## SBT1.6 Subtilisin-like protease SBT1.6, Arabidopsis thaliana

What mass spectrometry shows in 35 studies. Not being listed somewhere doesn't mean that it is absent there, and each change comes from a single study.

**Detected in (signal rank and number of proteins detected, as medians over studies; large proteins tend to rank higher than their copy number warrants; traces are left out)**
• mature pollen  #550 of 3700 (1 study)
• leaf trichomes  #280 of 940 (1 study)
• root  #2000 of 6600 (5 studies, 1600 to 4800)
• shoot  #1700 of 4400 (3 studies, 1400 to 2600)
• seed  #2900 of 7800 (1 study)
• leaf  #1900 of 3100 (7 studies, 170 to 2400)
• seedling  #2600 of 4800 (6 studies, 1600 to 3100)
• whole plant  #3100 of 5600 (4 studies, 2000 to 4600)

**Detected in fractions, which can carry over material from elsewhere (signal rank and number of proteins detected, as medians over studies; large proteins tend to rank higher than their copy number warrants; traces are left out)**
• leaf, cell wall  #110 of 2300 (1 study)
• inflorescence, nuclei-enriched extract  #170 of 3200 (1 study)
• rosette, apoplast  #140 of 820 (1 study)
• root, plasma membrane  #800 of 4800 (1 study)

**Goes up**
• apoplastic cell wall-associated proteins extracted with CaCl2 from rosettes of Arabidopsis thaliana accession N14 | cold acclimation vs non-acclimated | 1.9x (n=4)

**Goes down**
• roots of 11-day-old Arabidopsis thaliana seedlings | 10 mM KNO3 vs 1 mM KNO3, in nlp7 mutant | 1.7x (n=4)
• roots of 11-day-old Arabidopsis thaliana seedlings | 10 mM KNO3 vs 1 mM KNO3, in anac mutant | 1.5x (n=3)
• seeds of Arabidopsis thaliana accession Cvi-0 | imbibed (48 h) vs after-ripened seeds, monosomal fraction | 4.6x (n=3)
• seeds of Arabidopsis thaliana accession Cvi-0 vs seeds of Arabidopsis thaliana accession Col-0 | Cvi-0 vs Col-0, imbibed seeds, monosomal fraction | 1.8x (n=3)
• whole Arabidopsis thaliana plants | var1-1 mutant vs wild type, under cold stress at 12 °C | 4x (n=3)
• Arabidopsis thaliana plants | carbon starvation vs control with carbon, in atg7 knockout | quantified only in atg7 control (n=4)
• Arabidopsis thaliana plants | carbon starvation vs control with carbon, in atg8 nine-gene mutant | quantified only in atg8 control (n=4)

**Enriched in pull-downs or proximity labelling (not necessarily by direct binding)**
• anti-GFP pull-downs from nuclear extracts of induced inflorescences of Arabidopsis thaliana pSPL:SPL-GFP pAP1:AP1-GR ap1 cal plants at 9 days after induction vs nuclear extracts of induced inflorescences of Arabidopsis thaliana pSPL:SPL-GFP pAP1:AP1-GR ap1 cal plants at 9 days after induction | SPL-GFP anti-GFP pull-down vs input | 9.3x (n=4)
• anti-GFP immunoprecipitates from nuclei of inflorescence meristems of Arabidopsis thaliana 35S:AP1-GR ap1 cal plants | FUL-GFP pull-down vs control anti-GFP IP without FUL-GFP | quantified only in IM FUL-GFP IP (n=2)
• pull-downs from leaves of four-week-old Arabidopsis thaliana plants 24 h after spraying with 0.5 mM salicylic acid | M1-linked tetraubiquitin pull-down vs monoubiquitin | quantified only in M1 chains (n=3)
• anti-GFP immunoprecipitates from nuclei of stage 12-16 pistils of Arabidopsis thaliana | FUL-GFP pull-down vs control anti-GFP IP without FUL-GFP | quantified only in Pistil FUL-GFP IP (n=3)
• immunoprecipitates from total extracts of Arabidopsis thaliana seedlings | RPL18 pull-down vs Col-0 control | quantified only in RPL18 IP (n=2)
• AtGRP7 RNA-bait pull-downs from nuclear protein extract of Arabidopsis thaliana seedlings vs empty-bead pull-downs from nuclear protein extract of Arabidopsis thaliana seedlings | AtGRP7 RNA bait pull-down vs empty beads | 9.1x (n=4)

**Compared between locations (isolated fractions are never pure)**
• Arabidopsis thaliana | purified trichomes vs trichome-depleted leaf | 29x higher (n=4)